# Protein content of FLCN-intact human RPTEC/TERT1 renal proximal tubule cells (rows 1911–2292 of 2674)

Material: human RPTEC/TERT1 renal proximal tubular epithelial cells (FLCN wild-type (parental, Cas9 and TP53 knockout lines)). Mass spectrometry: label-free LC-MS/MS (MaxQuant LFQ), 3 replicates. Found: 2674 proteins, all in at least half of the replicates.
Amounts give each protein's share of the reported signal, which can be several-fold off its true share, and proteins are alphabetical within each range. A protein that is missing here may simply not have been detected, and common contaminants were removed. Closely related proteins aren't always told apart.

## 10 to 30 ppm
gene	description
AARSD1	Alanyl-tRNA editing protein Aarsd1
ABCF3	ATP-binding cassette sub-family F member 3
ABHD10	Palmitoyl-protein thioesterase ABHD10, mitochondrial
ABHD11	sn-1-specific diacylglycerol lipase ABHD11
ACY1	Aminoacylase-1
ADISSP	Adipose-secreted signaling protein
ADNP	Activity-dependent neuroprotector homeobox protein
AFDN	Afadin
AFG3L2/ANK2	Mitochondrial inner membrane m-AAA protease component AFG3L2
AGK	Acylglycerol kinase, mitochondrial
AGL	Glycogen debranching enzyme
AKAP8	A-kinase anchor protein 8
ALDH16A1	Aldehyde dehydrogenase family 16 member A1
ANKHD1	Ankyrin repeat and KH domain-containing protein 1
ARFGAP2	ADP-ribosylation factor GTPase-activating protein 2
ARHGAP17	Rho GTPase-activating protein 17
ARL6IP5	PRA1 family protein 3
ARMT1	Damage-control phosphatase ARMT1
ASCC3	Activating signal cointegrator 1 complex subunit 3
ASNS	Asparagine synthetase [glutamine-hydrolyzing]
ASPSCR1	Tether containing UBX domain for GLUT4
ATAD1	Outer mitochondrial transmembrane helix translocase
ATG7	Ubiquitin-like modifier-activating enzyme ATG7
ATP2C1	Calcium-transporting ATPase type 2C member 1
ATXN2	Ataxin-2
BAIAP2	BAR/IMD domain-containing adapter protein 2
BAIAP2L1	BAR/IMD domain-containing adapter protein 2-like 1
BCAR1	Breast cancer anti-estrogen resistance protein 1
BCL2L1	Bcl-2-like protein 1
BICC1	Protein bicaudal C homolog 1
BICD2/BICD1	Protein bicaudal D homolog 2
BMS1	Ribosome biogenesis protein BMS1 homolog
BRCC3	Lys-63-specific deubiquitinase BRCC36
BUD31	Protein BUD31 homolog
BYSL	Bystin
C11orf68	UPF0696 protein C11orf68
CARMIL1	F-actin-uncapping protein LRRC16A
CCDC22	Coiled-coil domain-containing protein 22
CCDC47	PAT complex subunit CCDC47
CCDC6	Coiled-coil domain-containing protein 6
CCDC86	Coiled-coil domain-containing protein 86
CD276	CD276 antigen
CDH2/CDH4	Cadherin-2
CDK2	Cyclin-dependent kinase 2
CDK5	Cyclin-dependent kinase 5
CHMP4A	Charged multivesicular body protein 4a
CHMP5	Charged multivesicular body protein 5
CIP2A	Protein CIP2A
CMBL	Carboxymethylenebutenolidase homolog
CMTR1	Cap-specific mRNA (nucleoside-2'-O-)-methyltransferase 1
CNOT3	CCR4-NOT transcription complex subunit 3
CNOT9	CCR4-NOT transcription complex subunit 9
COL4A1/COL4A5	Collagen alpha-1(IV) chain
COL7A1	Collagen alpha-1(VII) chain
COMMD3	COMM domain-containing protein 3
CORO7/PAM16	Coronin-7
CSTF3	Cleavage stimulation factor subunit 3
CUL1	Cullin-1
CUL4B	Cullin-4B
CWF19L1	CWF19-like protein 1
DCPS	m7GpppX diphosphatase
DDI2	Protein DDI1 homolog 2
DDX24	ATP-dependent RNA helicase DDX24
DDX27	Probable ATP-dependent RNA helicase DDX27
DDX54	ATP-dependent RNA helicase DDX54
DDX56	Probable ATP-dependent RNA helicase DDX56
DERA	Deoxyribose-phosphate aldolase
DGKA	Diacylglycerol kinase alpha
DHX30	ATP-dependent RNA helicase DHX30
DNAJA3	DnaJ homolog subfamily A member 3, mitochondrial
DNAJC10	DnaJ homolog subfamily C member 10
DNTTIP2	Deoxynucleotidyltransferase terminal-interacting protein 2
DPF2	Zinc finger protein ubi-d4
DPP9	Dipeptidyl peptidase 9
DTD1	D-aminoacyl-tRNA deacylase 1
DUSP23	Dual specificity protein phosphatase 23
EFL1	Elongation factor-like GTPase 1
EIF4E2	Eukaryotic translation initiation factor 4E type 2
ELMO2/ELMO1	Engulfment and cell motility protein 2
ELP1	Elongator complex protein 1
EMC1	ER membrane protein complex subunit 1
EMC2	ER membrane protein complex subunit 2
EML4	Echinoderm microtubule-associated protein-like 4
ENOPH1	Enolase-phosphatase E1
EPHX1	Epoxide hydrolase 1
EPN1/EPN3	Epsin-1
ERC1	ELKS/Rab6-interacting/CAST family member 1
ERMP1	Endoplasmic reticulum metallopeptidase 1
EXOC1	Exocyst complex component 1
EXOSC1	Exosome complex component CSL4
EXOSC2	Exosome complex component RRP4
EXOSC6	Exosome complex component MTR3
FADD	FAS-associated death domain protein
FADS2	Acyl-CoA 6-desaturase
FAF1	FAS-associated factor 1
FAF2	FAS-associated factor 2
FAHD2A/FAHD2B	Oxaloacetate tautomerase FAHD2A, mitochondrial
FAM107B	Protein FAM107B
FAM162A	Protein FAM162A
FAM98A	Protein FAM98A
FIP1L1	Pre-mRNA 3'-end-processing factor FIP1
FMR1	Fragile X messenger ribonucleoprotein 1
FTH1	Ferritin heavy chain
GALNT2	Polypeptide N-acetylgalactosaminyltransferase 2
GATAD2A	Transcriptional repressor p66-alpha
GBP1/GBP3/GBP2	Guanylate-binding protein 1
GCA	Grancalcin
GFM1	Elongation factor G, mitochondrial
GFRA1	GDNF family receptor alpha-1
GIGYF2	GRB10-interacting GYF protein 2
GLRX5	Glutaredoxin-related protein 5, mitochondrial
GMDS	GDP-mannose 4,6 dehydratase
GMPPA	Mannose-1-phosphate guanylyltransferase regulatory subunit alpha
GNA13	Guanine nucleotide-binding protein subunit alpha-13
GNB4	Guanine nucleotide-binding protein subunit beta-4
GNE	Bifunctional UDP-N-acetylglucosamine 2-epimerase/N-acetylmannosamine kinase
GOLGA3	Golgin subfamily A member 3
GOLGB1/CGAS	Golgin subfamily B member 1
GPD2	Glycerol-3-phosphate dehydrogenase, mitochondrial
GPS1	COP9 signalosome complex subunit 1
GRSF1	G-rich sequence factor 1
GTPBP1	GTP-binding protein 1
GYS1/GYS2	Glycogen [starch] synthase, muscle
HAGH	Hydroxyacylglutathione hydrolase, mitochondrial
HEATR1	HEAT repeat-containing protein 1
HEBP2	Heme-binding protein 2
HIBCH	3-hydroxyisobutyryl-CoA hydrolase, mitochondrial
HINT2	Adenosine 5'-monophosphoramidase HINT2
HMBS	Porphobilinogen deaminase
HMGB3	High mobility group protein B3
HMOX2	Heme oxygenase 2
HOOK3	Protein Hook homolog 3
HTATSF1	17S U2 SnRNP complex component HTATSF1
HYPK	Huntingtin-interacting protein K
IDH3G	Isocitrate dehydrogenase [NAD] subunit gamma, mitochondrial
IDI1	Isopentenyl-diphosphate Delta-isomerase 1
IFI16/PYHIN1	Gamma-interferon-inducible protein 16
IK	Protein Red
IKBKB	Inhibitor of nuclear factor kappa-B kinase subunit beta
IL18	Interleukin-18
IRF2BPL	Probable E3 ubiquitin-protein ligase IRF2BPL
ISOC1	Isochorismatase domain-containing protein 1
IWS1	Protein IWS1 homolog
KIFC1	Kinesin-like protein KIFC1
KIRREL1	Kin of IRRE-like protein 1
KLC2	Kinesin light chain 2
KRR1	KRR1 small subunit processome component homolog
LAMA5	Laminin subunit alpha-5
LANCL2	LanC-like protein 2
LARP4	La-related protein 4
LETM1	Mitochondrial proton/calcium exchanger protein
LGMN	Legumain
LIG1	DNA ligase 1
LLGL1	Lethal(2) giant larvae protein homolog 1
LNPEP	Leucyl-cystinyl aminopeptidase
LOXL2	Lysyl oxidase homolog 2
LSM1	U6 snRNA-associated Sm-like protein LSm1
LXN	Latexin
LZTFL1	Leucine zipper transcription factor-like protein 1
MALT1	Mucosa-associated lymphoid tissue lymphoma translocation protein 1
MAP1S	Microtubule-associated protein 1S
MAPK3/MAPK4/MAPK6	Mitogen-activated protein kinase 3
MAPKAPK3	MAP kinase-activated protein kinase 3
ME1	NADP-dependent malic enzyme
MET	Hepatocyte growth factor receptor
MFAP1	Microfibrillar-associated protein 1
MGLL	Monoglyceride lipase
MGMT	Methylated-DNA--protein-cysteine methyltransferase
MKI67	Proliferation marker protein Ki-67
MMP14	Matrix metalloproteinase-14
MOB4	MOB-like protein phocein
MOGS	Mannosyl-oligosaccharide glucosidase
MOV10	Helicase MOV-10
MRPL11	Large ribosomal subunit protein uL11m
MRPL14	Large ribosomal subunit protein uL14m
MRPL19	Large ribosomal subunit protein bL19m
MRPL38	Large ribosomal subunit protein mL38
MRPL4	Large ribosomal subunit protein uL4m
MRPL44	Large ribosomal subunit protein mL44
MRPL49	Large ribosomal subunit protein mL49
MRPL50	Large ribosomal subunit protein mL50
MRPS17	Small ribosomal subunit protein uS17m
MRPS25	Small ribosomal subunit protein mS25
MRPS30	Large ribosomal subunit protein mL65
MRPS31	Small ribosomal subunit protein mS31
MRPS34	Small ribosomal subunit protein mS34
MRPS5	Small ribosomal subunit protein uS5m
MRPS9	Small ribosomal subunit protein uS9m
MTCL1	Microtubule cross-linking factor 1
MTDH	Protein LYRIC
MTR	Methionine synthase
MTX2	Metaxin-2
NAGA	Alpha-N-acetylgalactosaminidase
NCOA5	Nuclear receptor coactivator 5
NDUFA10	NADH dehydrogenase [ubiquinone] 1 alpha subcomplex subunit 10, mitochondrial
NDUFA13	NADH dehydrogenase [ubiquinone] 1 alpha subcomplex subunit 13
NDUFA6	NADH dehydrogenase [ubiquinone] 1 alpha subcomplex subunit 6
NDUFA7	NADH dehydrogenase [ubiquinone] 1 alpha subcomplex subunit 7
NDUFAF2	NADH dehydrogenase [ubiquinone] 1 alpha subcomplex assembly factor 2
NDUFB3	NADH dehydrogenase [ubiquinone] 1 beta subcomplex subunit 3
NDUFS2	NADH dehydrogenase [ubiquinone] iron-sulfur protein 2, mitochondrial
NDUFV1	NADH dehydrogenase [ubiquinone] flavoprotein 1, mitochondrial
NEDD4L	E3 ubiquitin-protein ligase NEDD4-like
NEFL	Neurofilament light polypeptide
NELFE	Negative elongation factor E
NENF	Neudesin
NHERF2	Na(+)/H(+) exchange regulatory cofactor NHE-RF2
NIFK	MKI67 FHA domain-interacting nucleolar phosphoprotein
NIPSNAP1	Protein NipSnap homolog 1
NMD3	60S ribosomal export protein NMD3
NME7	Nucleoside diphosphate kinase homolog 7
NMI	N-myc-interactor
NOC2L	Nucleolar complex protein 2 homolog
NOC4L	Nucleolar complex protein 4 homolog
NOP16	Nucleolar protein 16
NOSIP	Nitric oxide synthase-interacting protein
NPTN	Neuroplastin
NR2C2AP	Nuclear receptor 2C2-associated protein
NUBP1	Cytosolic Fe-S cluster assembly factor NUBP1
NUDCD2	NudC domain-containing protein 2
NUP133	Nuclear pore complex protein Nup133
NUP160	Nuclear pore complex protein Nup160
NUP43	Nucleoporin Nup43
NUP85	Nuclear pore complex protein Nup85
NXF1	Nuclear RNA export factor 1
OSTF1	Osteoclast-stimulating factor 1
OVCA2	Esterase OVCA2
PAF1	RNA polymerase II-associated factor 1 homolog
PDIA5	Protein disulfide-isomerase A5
PDZK1/PDZK1P1	Na(+)/H(+) exchange regulatory cofactor NHE-RF3
PELO	Protein pelota homolog
PELP1	Proline-, glutamic acid- and leucine-rich protein 1
PEX19	Peroxisomal biogenesis factor 19
PFDN4	Prefoldin subunit 4
PHF6	PHD finger protein 6
PHLDB1	Pleckstrin homology-like domain family B member 1
PLAUR	Urokinase plasminogen activator surface receptor
PLCG1	1-phosphatidylinositol 4,5-bisphosphate phosphodiesterase gamma-1
PLSCR1	Phospholipid scramblase 1
POLD2	DNA polymerase delta subunit 2
POLDIP2	Polymerase delta-interacting protein 2
POLR1G	DNA-directed RNA polymerase I subunit RPA34
POLR2A	DNA-directed RNA polymerase II subunit RPB1
POLR2I	DNA-directed RNA polymerase II subunit RPB9
POP1	Ribonucleases P/MRP protein subunit POP1
POR	NADPH--cytochrome P450 reductase
PPHLN1	Periphilin-1
PPIC	Peptidyl-prolyl cis-trans isomerase C
PPP1R13L	RelA-associated inhibitor
PPP1R2/PPP1R2B	Protein phosphatase inhibitor 2
PPP2R5A	Serine/threonine-protein phosphatase 2A 56 kDa regulatory subunit alpha isoform
PPP6R1	Serine/threonine-protein phosphatase 6 regulatory subunit 1
PPT1	Palmitoyl-protein thioesterase 1
PQBP1	Polyglutamine-binding protein 1
PRCP	Lysosomal Pro-X carboxypeptidase
PRKAG1/PRKAG2	5'-AMP-activated protein kinase subunit gamma-1
PRP4K	Serine/threonine-protein kinase PRP4 homolog
PRPF40A	Pre-mRNA-processing factor 40 homolog A
PRPSAP2	Phosphoribosyl pyrophosphate synthase-associated protein 2
PSME3IP1	PSME3-interacting protein
PSMG2	Proteasome assembly chaperone 2
PSPH	Phosphoserine phosphatase
PTER	N-acetyltaurine hydrolase
PTK7	Inactive tyrosine-protein kinase 7
PTPRF/PTPRD	Receptor-type tyrosine-protein phosphatase F
PTPRJ	Receptor-type tyrosine-protein phosphatase eta
PTRH2	Peptidyl-tRNA hydrolase 2, mitochondrial
PWP1	Periodic tryptophan protein 1 homolog
PWP2	Periodic tryptophan protein 2 homolog
RAB11FIP5	Rab11 family-interacting protein 5
RAB13	Ras-related protein Rab-13
RAB32/RAB38	Ras-related protein Rab-32
RAB3GAP1	Rab3 GTPase-activating protein catalytic subunit
RABEP2	Rab GTPase-binding effector protein 2
RABGAP1/RABGAP1L	Rab GTPase-activating protein 1
RBM10/RBM6	RNA-binding protein 10
RBM47/RBM46/A1CF	RNA-binding protein 47
RDH11	Retinol dehydrogenase 11
RER1	Protein RER1
RFC5	Replication factor C subunit 5
RIPOR1	Rho family-interacting cell polarization regulator 1
RMDN1	Regulator of microtubule dynamics protein 1
RNASEH2A	Ribonuclease H2 subunit A
RNF126	E3 ubiquitin-protein ligase RNF126
RNF2	E3 ubiquitin-protein ligase RING2
RNF20	E3 ubiquitin-protein ligase BRE1A
RPE/RPEL1	Ribulose-phosphate 3-epimerase
RPF2	Ribosome production factor 2 homolog
RPS4Y1	Small ribosomal subunit protein eS4, Y isoform 1
RPS6KA1	Ribosomal protein S6 kinase alpha-1
RRAGC/RRAGD	Ras-related GTP-binding protein C
RRP1	Ribosomal RNA processing protein 1 homolog A
RRS1	Ribosome biogenesis regulatory protein homolog
RTCA	RNA 3'-terminal phosphate cyclase
SAFB2	Scaffold attachment factor B2
SAMM50	Sorting and assembly machinery component 50 homolog
SARS2	Serine--tRNA ligase, mitochondrial
SCAMP2	Secretory carrier-associated membrane protein 2
SCARB2	Lysosome membrane protein 2
SEC24B	Protein transport protein Sec24B
SELENOF	Selenoprotein F
SH3KBP1	SH3 domain-containing kinase-binding protein 1
SHPK	Sedoheptulokinase
SIPA1L3	Signal-induced proliferation-associated 1-like protein 3
SKIC2	Superkiller complex protein 2
SLC25A4	ADP/ATP translocase 1
SLC4A1AP	Kanadaptin
SLC7A5/SLC7A7/SLC7A6	Large neutral amino acids transporter small subunit 1
SMAD4	Mothers against decapentaplegic homolog 4
SMARCC2	SWI/SNF complex subunit SMARCC2
SMARCE1	SWI/SNF-related matrix-associated actin-dependent regulator of chromatin subfamily E member 1
SMCHD1	Structural maintenance of chromosomes flexible hinge domain-containing protein 1
SMTN	Smoothelin
SNAP23	Synaptosomal-associated protein 23
SNRPG/SNRPGP15	Small nuclear ribonucleoprotein G
SNTB1	Beta-1-syntrophin
SNX4	Sorting nexin-4
SPC25	Kinetochore protein Spc25
SPDL1	Protein Spindly
SPECC1	Cytospin-B
STAM2	Signal transducing adapter molecule 2
STK3	Serine/threonine-protein kinase 3
STK38	Serine/threonine-protein kinase 38
STRN	Striatin
STXBP3	Syntaxin-binding protein 3
SYNGR2	Synaptogyrin-2
SZRD1	SUZ RNA-binding domain-containing
TACC3	Transforming acidic coiled-coil-containing protein 3
TATDN1	Deoxyribonuclease TATDN1
TBC1D13	TBC1 domain family member 13
TBL2	Transducin beta-like protein 2
TBRG4	FAST kinase domain-containing protein 4
TCEAL3/TCEAL6/TCEAL5	Transcription elongation factor A protein-like 3
TECR	Very-long-chain enoyl-CoA reductase
TFAM	Transcription factor A, mitochondrial
TFCP2	Alpha-globin transcription factor CP2
THYN1	Thymocyte nuclear protein 1
TIGAR	Fructose-2,6-bisphosphatase TIGAR
TIMM44	Mitochondrial import inner membrane translocase subunit TIM44
TMEM205	Transmembrane protein 205
TMEM263	Transmembrane protein 263
TMEM43	Transmembrane protein 43
TNFAIP2	Tumor necrosis factor alpha-induced protein 2
TNFRSF6B	Tumor necrosis factor receptor superfamily member 6B
TNPO2	Transportin-2
TNPO3	Transportin-3
TNS3/TNS2	Tensin-3
TOM1	Target of Myb1 membrane trafficking protein
TRIO/KALRN	Triple functional domain protein
TRMT1	tRNA (guanine(26)-N(2))-dimethyltransferase
TSFM	Elongation factor Ts, mitochondrial
TTC9C	Tetratricopeptide repeat protein 9C
TUBGCP3	Gamma-tubulin complex component 3
TXNRD2	Thioredoxin reductase 2, mitochondrial
UACA	Uveal autoantigen with coiled-coil domains and ankyrin repeats
UBAP2	Ubiquitin-associated protein 2
UBE2H	Ubiquitin-conjugating enzyme E2 H
UBE2O	(E3-independent) E2 ubiquitin-conjugating enzyme
UBL4A	Ubiquitin-like protein 4A
UBL5	Ubiquitin-like protein 5
UBTF	Nucleolar transcription factor 1
UCK2/UCK1	Uridine-cytidine kinase 2
UFL1	E3 UFM1-protein ligase 1
USP15	Ubiquitin carboxyl-terminal hydrolase 15
USP24	Ubiquitin carboxyl-terminal hydrolase 24
VPS26C	Vacuolar protein sorting-associated protein 26C
WASF2	Actin-binding protein WASF2
WASHC5	WASH complex subunit 5
WDR18	WD repeat-containing protein 18
WDR44	WD repeat-containing protein 44
WDR5	WD repeat-containing protein 5
WDR6	tRNA (34-2'-O)-methyltransferase regulator WDR6
WDR82	WD repeat-containing protein 82
XPO5	Exportin-5
XPOT	Exportin-T
YES1	Tyrosine-protein kinase Yes
YLPM1	YLP motif-containing protein 1
ZC3H15	Zinc finger CCCH domain-containing protein 15
ZC3HAV1L	Zinc finger CCCH-type antiviral protein 1-like
ZCCHC8	Zinc finger CCHC domain-containing protein 8
ZFPL1	Zinc finger protein-like 1
ZW10	Centromere/kinetochore protein zw10 homolog